**CL 18:2_18:1_20:4_18:2**

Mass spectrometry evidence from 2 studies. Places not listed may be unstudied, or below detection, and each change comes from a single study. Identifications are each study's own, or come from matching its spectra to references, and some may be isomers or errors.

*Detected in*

RCC4 cells (Homo sapiens)	1 study
bone marrow-derived macrophages (Mus musculus)	1 study

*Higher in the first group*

LPS plus IFNγ vs untreated, in bone marrow-derived macrophages from mice: 1.6x (n=4)